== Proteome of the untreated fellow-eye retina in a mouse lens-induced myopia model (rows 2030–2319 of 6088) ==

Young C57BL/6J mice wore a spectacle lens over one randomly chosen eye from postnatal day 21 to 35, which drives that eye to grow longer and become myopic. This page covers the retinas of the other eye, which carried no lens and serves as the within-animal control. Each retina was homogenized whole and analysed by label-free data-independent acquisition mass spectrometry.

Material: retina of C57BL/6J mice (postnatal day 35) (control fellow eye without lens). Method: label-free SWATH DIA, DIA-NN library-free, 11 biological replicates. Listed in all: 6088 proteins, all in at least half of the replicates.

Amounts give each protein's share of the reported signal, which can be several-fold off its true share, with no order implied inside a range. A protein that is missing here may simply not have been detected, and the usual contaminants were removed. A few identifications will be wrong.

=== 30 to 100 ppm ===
Abcd3
Abce1
Abcf1
Abi2
Acaca
Ache
Acot11
Adrm1
Adss1
Agap1
Agap3
Agk
Aldh4a1
Alg10b
Alg11
Amigo2
Ank3
Ankfy1
Ap1s1
Apip
Appl2
Aprt
Arfgef1
Arpin
Arrb1
Arxes1/Arxes2
Asah1
Atl1
Bax
Bola1
C1qbp
C1ql1
Ca3
Cad
Camk2a
Cartpt
Caskin1
Cbx8
Ccdc124
Ccdc177
Cdc16
Cdc42bpb
Cdhr1
Cdk11b
Cdv3
Cfap36
Chd7
Cherp
Ckm
Clcn4
Clpp
Clta
Cnot1
Cog7
Col18a1
Col9a1
Comtd1
Cpe
Cpox
Cpsf3
Cryga
Cryge/Crygf
Cryl1
Csad
Ctcf
Ctnnd1
Cul1
Cul4a
Cxadr
Cyp2d26
Dbr1
Dcaf7
Dhrs4
Dhrs7b
Dido1
Dis3
Dnajc3
Dpf3
Drg1
Drg2
Dynlt3
Eea1
Eif1
Eif2b2
Eif2b4
Eif3j1/Eif3j2
Eif3k
Eif3m
Elavl2
Eloc
Emc2
Emc6
Emc7
Eml2
Enah
Eno3
Ephb2
Etfdh
Fcsk
Fkbp5
Flna
Fmn2
Fn3k
Fra10ac1
Fth1
Fxr2
Gabpa
Galk1
Gart
Gcat
Gclm
Gcn1
Gdap1l1
Ggt7
Gpkow
Grip1
Gstt2
Gtf2f1
Higd1a
Hmgcl
Hmgcs1
Htra2
Idi1
Igf1r
Iqsec1
Isca2
Iws1
Kctd12
Kctd8
Kgd4
Kpna4
Lactb
Lamp2
Lars1
Lgals1
Lhpp
Lpgat1
Lrba
Lrrc57
Lsm14a
Lyrm4
Lztfl1
Mab21l1
Macrod1
Map2k4
Map3k5
Map4k5
Mapk9
Mdm1
Mecr
Metap2
Mff
Mlec
Mmab
Msra
Mtx2
Naa15
Nasp
Ncstn
Ndrg4
Ndufaf2
Ndufb1
Nfib
Nfu1
Nhp2
Nipsnap3b
Nova2
Nploc4
Nudt14
Nudt4
Numa1
Nup107
Nup188
Nxnl2
Oard1
Optn
Os9
Osbp
Osgep
Pank4
Pccb
Pcna
Pde4d
Pdlim5
Pex14
Pgm3
Phf2
Phf6
Picalm
Pip4k2c
Pitpnc1
Pitpnm3
Plaa
Plxna1
Pnn
Poldip3
Polr2l
Pon1
Ppfia3
Ppie
Ppp1r8
Preb
Prepl
Prkra
Prpf3
Prpf38b
Ptp4a1
Pycr2
Rab3gap1
Rab3gap2
Rab4b
Rab5b
Rab9a
Rap1gap
Rasa3
Rbm22
Rbm42
Rbm4b
Relch
Rexo2
Rimoc1
Ring1
Rit2
Rpa1
Rrp9
Sar1a
Sart1
Scly
Scrn3
Selenot
Sephs1
Sh3glb2
Shoc2
Slc25a14
Slc25a33
Sltm
Smap2
Smarcd1
Smndc1
Smpd4
Snap47
Snrnp27
Sord
Spryd4
Sptb
Srd5a3
Srgap3
Srrm1
Ssbp1
Stard10
Stub1
Stx7
Suds3
Supt16h
Supt4h1a
Supt6h
Syt2
Tars2
Tfam
Tfrc
Thoc3
Thoc7
Tigar
Tm9sf4
Tma7
Tmed2
Tns3
Tom1
Tor1aip1
Tpmt
Tprg1l
Trafd1
Trim3
Trim33
Txndc17
Uba6
Ubl4a
Ubr4
Uchl3
Uckl1
Ugp2
Urod
Usp10
Vasp
Vkorc1l1
Vps11
Vps33a
Wipi1
Xpo7
Zmpste24